A0A6B0VGE8 – Putative actin-binding cytoskeleton protein filamin in Ixodes ricinus

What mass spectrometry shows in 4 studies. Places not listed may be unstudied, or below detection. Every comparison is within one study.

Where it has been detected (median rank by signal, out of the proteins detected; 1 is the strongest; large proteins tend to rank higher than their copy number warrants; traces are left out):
midgut	no. 130 of 810 (4 studies, 89 to 250)

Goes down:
midgut of Ixodes ricinus nymphs; two days of feeding vs unfed: 2.5x (n=3)
midgut of adult female Ixodes ricinus ticks; 1 day of feeding vs unfed: 2.1x (n=3)
midgut of adult female Ixodes ricinus ticks; 3 days of feeding vs unfed: 2x (n=3)
midgut of adult female Ixodes ricinus ticks; 4 days after detachment vs unfed: 2.9x (n=3)
midgut of adult female Ixodes ricinus ticks; 6 days after detachment vs unfed: 2.7x (n=3)